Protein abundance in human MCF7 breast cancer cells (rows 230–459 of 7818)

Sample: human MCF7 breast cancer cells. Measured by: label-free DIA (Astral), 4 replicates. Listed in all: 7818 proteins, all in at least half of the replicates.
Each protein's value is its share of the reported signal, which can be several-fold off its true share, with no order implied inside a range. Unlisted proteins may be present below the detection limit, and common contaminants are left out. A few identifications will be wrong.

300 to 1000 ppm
ACLY (ATP-citrate synthase); AHSA1 (Activator of 90 kDa heat shock protein ATPase homolog 1); ANP32A (Acidic leucine-rich nuclear phosphoprotein 32 family member A); ANXA6 (Annexin A6); ARF4 (ADP-ribosylation factor 4); ARF5 (ADP-ribosylation factor 5); ARPC1B (Actin-related protein 2/3 complex subunit 1B); ARPC4 (Actin-related protein 2/3 complex subunit 4); ATP5F1C (ATP synthase F(1) complex subunit gamma, mitochondrial); ATP5F1D (ATP synthase F(1) complex subunit delta, mitochondrial); BZW1 (eIF5-mimic protein 2); CA2 (Carbonic anhydrase 2); CACYBP (Calcyclin-binding protein); CALM1/CALM2/CALM3 (Calmodulin-1); CAND1 (Cullin-associated NEDD8-dissociated protein 1); CAP1 (Adenylyl cyclase-associated protein 1); CAPN1 (Calpain-1 catalytic subunit); CAPZA1 (F-actin-capping protein subunit alpha-1); CAPZB (F-actin-capping protein subunit beta); CARM1 (Histone-arginine methyltransferase CARM1); CCT3 (T-complex protein 1 subunit gamma); CCT5 (T-complex protein 1 subunit epsilon); CCT6A (T-complex protein 1 subunit zeta).
CCT7 (T-complex protein 1 subunit eta); CDC37 (Hsp90 co-chaperone Cdc37); CORO1B (Coronin-1B); COX6C (Cytochrome c oxidase subunit 6C); CPNE3 (Copine-3); CROCC (Rootletin); CS (Citrate synthase, mitochondrial); CSRP1 (Cysteine and glycine-rich protein 1); CTTN (Src substrate cortactin); DCXR (L-xylulose reductase); DDX21 (Nucleolar RNA helicase 2); DHCR24 (Delta(24)-sterol reductase); DHX15 (ATP-dependent RNA helicase DHX15); DLD (Dihydrolipoyl dehydrogenase, mitochondrial); DLST (Dihydrolipoyllysine-residue succinyltransferase component of 2-oxoglutarate dehydrogenase complex, mitochondrial); DNPEP (Aspartyl aminopeptidase); DNPH1 (5-hydroxymethyl-dUMP N-hydrolase); DSTN (Destrin); DYNC1H1 (Cytoplasmic dynein 1 heavy chain 1); DYNLL2/DYNLL1 (Dynein light chain 2, cytoplasmic); EBP (3-beta-hydroxysteroid-Delta(8),Delta(7)-isomerase); ECH1 (Delta(3,5)-Delta(2,4)-dienoyl-CoA isomerase, mitochondrial); EDF1 (Endothelial differentiation-related factor 1).
EEF1B2 (Elongation factor 1-beta); EIF2S1 (Eukaryotic translation initiation factor 2 subunit 1); EIF3G (Eukaryotic translation initiation factor 3 subunit G); EIF3I (Eukaryotic translation initiation factor 3 subunit I); EIF4A3 (Eukaryotic initiation factor 4A-III); EIF4B (Eukaryotic translation initiation factor 4B); ELAVL1 (ELAV-like protein 1); ELOB (Elongin-B); ELOC (Elongin-C); ETFA (Electron transfer flavoprotein subunit alpha, mitochondrial); ETFB (Electron transfer flavoprotein subunit beta); FBL (rRNA 2'-O-methyltransferase fibrillarin); FDPS (Farnesyl pyrophosphate synthase); FKBP1A (Peptidyl-prolyl cis-trans isomerase FKBP1A); FKBP3 (Peptidyl-prolyl cis-trans isomerase FKBP3); FLNB (Filamin-B); FUBP1 (Far upstream element-binding protein 1); FUS (RNA-binding protein FUS); G3BP1 (Ras GTPase-activating protein-binding protein 1); GALK1 (Galactokinase); GANAB (Neutral alpha-glucosidase AB); GATD3 (Glutamine amidotransferase-like class 1 domain-containing protein 3, mitochondrial); GLO1 (Lactoylglutathione lyase).
GOT2 (Aspartate aminotransferase, mitochondrial); GSPT1/GSPT2 (Eukaryotic peptide chain release factor GTP-binding subunit ERF3A); GSTM3 (Glutathione S-transferase Mu 3); H1-10 (Histone H1.10); HACD2 (Very-long-chain (3R)-3-hydroxyacyl-CoA dehydratase 2); HADHA (Trifunctional enzyme subunit alpha, mitochondrial); HINT1 (Adenosine 5'-monophosphoramidase HINT1); HK1 (Hexokinase-1); HM13 (Signal peptide peptidase); HMGA1 (High mobility group protein HMG-I/HMG-Y); HMGB3 (High mobility group protein B3); HNRNPA0 (Heterogeneous nuclear ribonucleoprotein A0); HNRNPAB (Heterogeneous nuclear ribonucleoprotein A/B); HNRNPC (Heterogeneous nuclear ribonucleoproteins C1/C2); HNRNPD (Heterogeneous nuclear ribonucleoprotein D0); HNRNPF (Heterogeneous nuclear ribonucleoprotein F); HNRNPH3 (Heterogeneous nuclear ribonucleoprotein H3); HSD17B10 (3-hydroxyacyl-CoA dehydrogenase type-2); HSP90B1 (Endoplasmin); HSPA4 (Heat shock 70 kDa protein 4); IDH1 (Isocitrate dehydrogenase [NADP] cytoplasmic); ILF2 (Interleukin enhancer-binding factor 2); ILF3 (Interleukin enhancer-binding factor 3).
IMPDH2 (Inosine-5'-monophosphate dehydrogenase 2); ISOC1 (Isochorismatase domain-containing protein 1); KARS1 (Lysine--tRNA ligase); KHDRBS1 (KH domain-containing, RNA-binding, signal transduction-associated protein 1); KPNA2 (Importin subunit alpha-1); LASP1 (LIM and SH3 domain protein 1); LDHA (L-lactate dehydrogenase A chain); LMNA (Prelamin-A/C); MACROH2A1 (Core histone macro-H2A.1); MAGED2 (Melanoma-associated antigen D2); MAPRE1 (Microtubule-associated protein RP/EB family member 1); MCM4 (DNA replication licensing factor MCM4); MT-CO2 (Cytochrome c oxidase subunit 2); MYH9 (Myosin-9); MYL6 (Myosin light polypeptide 6); MYL9/MYL12B/MYL12A (Myosin regulatory light polypeptide 9); NACA (Nascent polypeptide-associated complex subunit alpha, muscle-specific form); NANS (N-acetylneuraminate-9-phosphate synthase); NAP1L1 (Nucleosome assembly protein 1-like 1); NEDD8 (Ubiquitin-like protein NEDD8); NOLC1 (Nucleolar and coiled-body phosphoprotein 1); NRAS/KRAS/HRAS (GTPase NRas); NUDC (Nuclear migration protein nudC).
PABPC1/PABPC3 (Polyadenylate-binding protein 1); PABPC1L/PABPC1/PABPC5 (Polyadenylate-binding protein 1-like); PAICS (Bifunctional phosphoribosylaminoimidazole carboxylase/phosphoribosylaminoimidazole succinocarboxamide synthetase); PARP1 (Poly [ADP-ribose] polymerase 1); PCBP1 (Poly(rC)-binding protein 1); PCBP2 (Poly(rC)-binding protein 2); PCMT1 (Protein-L-isoaspartate(D-aspartate) O-methyltransferase); PCNA (Proliferating cell nuclear antigen); PDF (Peptide deformylase, mitochondrial); PDIA4 (Protein disulfide-isomerase A4); PDIA6 (Protein disulfide-isomerase A6); PFKP (ATP-dependent 6-phosphofructokinase, platelet type); PGAM1 (Phosphoglycerate mutase 1); PHB1 (Prohibitin 1); PPA1 (Inorganic pyrophosphatase); PPM1G (Protein phosphatase 1G); PPP2R1A (Serine/threonine-protein phosphatase 2A 65 kDa regulatory subunit A alpha isoform); PRDX3 (Thioredoxin-dependent peroxide reductase, mitochondrial); PRKACB/PRKACA (cAMP-dependent protein kinase catalytic subunit beta); PRKCSH (Glucosidase 2 subunit beta); PSMA1 (Proteasome subunit alpha type-1); PSMA2 (Proteasome subunit alpha type-2); PSMA3 (Proteasome subunit alpha type-3).
PSMA5 (Proteasome subunit alpha type-5); PSMA6 (Proteasome subunit alpha type-6); PSMA7 (Proteasome subunit alpha type-7); PSMB1 (Proteasome subunit beta type-1); PSMB2 (Proteasome subunit beta type-2); PSMB3 (Proteasome subunit beta type-3); PSMB6 (Proteasome subunit beta type-6); PSMB7 (Proteasome subunit beta type-7); PSMC1 (26S proteasome regulatory subunit 4); PSMC6 (26S proteasome regulatory subunit 10B); PSMD2 (26S proteasome non-ATPase regulatory subunit 2); PSME2 (Proteasome activator complex subunit 2); PTBP1 (Polypyrimidine tract-binding protein 1); PTGES3 (Prostaglandin E synthase 3); PTMS (Parathymosin); RAB10 (Ras-related protein Rab-10); RAB11B/RAB11A (Ras-related protein Rab-11B); RAB14 (Ras-related protein Rab-14); RAB1A (Ras-related protein Rab-1A); RAB7A (Ras-related protein Rab-7a); RAC1/RAC3/RAC2 (Ras-related C3 botulinum toxin substrate 1); RAD23B (UV excision repair protein RAD23 homolog B); RAP1A/RAP1B/RAP1BL (Ras-related protein Rap-1A).
RBBP7/RBBP4 (Histone-binding protein RBBP7); RCC2 (Protein RCC2); RDX (Radixin); REEP5 (Receptor expression-enhancing protein 5); RNF20 (E3 ubiquitin-protein ligase BRE1A); RNH1 (Ribonuclease inhibitor); RPL10 (Large ribosomal subunit protein uL16); RPL26/RPL26L1 (Large ribosomal subunit protein uL24); RPL27A (Large ribosomal subunit protein uL15); RPL32 (Large ribosomal subunit protein eL32); RPL35A (Large ribosomal subunit protein eL33); RPL36 (Large ribosomal subunit protein eL36); RPL9 (Large ribosomal subunit protein uL6); RPN2 (Dolichyl-diphosphooligosaccharide--protein glycosyltransferase subunit 2); RPS10 (Small ribosomal subunit protein eS10); RPS12 (Small ribosomal subunit protein eS12); RPS15 (Small ribosomal subunit protein uS19); RPS17 (Small ribosomal subunit protein eS17); RPS21 (Small ribosomal subunit protein eS21); RPS24 (Small ribosomal subunit protein eS24); RPS29 (Small ribosomal subunit protein uS14); RPS5 (Small ribosomal subunit protein uS7); RTN3 (Reticulon-3).
S100A11 (Protein S100-A11); S100A16 (Protein S100-A16); SEC61A1/SEC61A2 (Protein transport protein Sec61 subunit alpha isoform 1); SEC61B (Protein transport protein Sec61 subunit beta); SFN (14-3-3 protein sigma); SH3BGRL3 (SH3 domain-binding glutamic acid-rich-like protein 3); SLC25A1 (Tricarboxylate transport protein, mitochondrial); SLC25A24 (Mitochondrial adenyl nucleotide antiporter SLC25A24); SLC25A3 (Solute carrier family 25 member 3); SLC25A5 (ADP/ATP translocase 2); SLC2A4RG (SLC2A4 regulator); SND1 (Staphylococcal nuclease domain-containing protein 1); SNRPD2 (Small nuclear ribonucleoprotein Sm D2); SNX3 (Sorting nexin-3); SOD1 (Superoxide dismutase [Cu-Zn]); SRP14 (Signal recognition particle 14 kDa protein); SRSF1 (Serine/arginine-rich splicing factor 1); SRSF3 (Serine/arginine-rich splicing factor 3); SRSF7 (Serine/arginine-rich splicing factor 7); SSB (Lupus La protein); STARD10 (START domain-containing protein 10); STMN1 (Stathmin); SUB1 (Activated RNA polymerase II transcriptional coactivator p15).
SUMO1P1/SUMO1 (Small ubiquitin-related modifier 5); SUMO2 (Small ubiquitin-related modifier 2); SYNCRIP (Heterogeneous nuclear ribonucleoprotein Q); TCP1 (T-complex protein 1 subunit alpha); TIMM50 (Mitochondrial import inner membrane translocase subunit TIM50); TMED10 (Transmembrane emp24 domain-containing protein 10); TMED2 (Transmembrane emp24 domain-containing protein 2); TMEM109 (Voltage-gated monoatomic cation channel TMEM109); TMEM205 (Transmembrane protein 205); TMX1 (Thioredoxin-related transmembrane protein 1); TRA2B (Transformer-2 protein homolog beta); TRAP1 (Heat shock protein 75 kDa, mitochondrial); TXNDC5 (Thioredoxin domain-containing protein 5); UBE2N/UBE2NL (Ubiquitin-conjugating enzyme E2 N); UBE2V1 (Ubiquitin-conjugating enzyme E2 variant 1); UQCRC1 (Cytochrome b-c1 complex subunit 1, mitochondrial); UQCRC2 (Cytochrome b-c1 complex subunit 2, mitochondrial); USP5 (Ubiquitin carboxyl-terminal hydrolase 5); VAMP8 (Vesicle-associated membrane protein 8); VAPB (Vesicle-associated membrane protein-associated protein B/C); VDAC2 (Non-selective voltage-gated ion channel VDAC2); WDR1 (WD repeat-containing protein 1); XRCC5 (X-ray repair cross-complementing protein 5).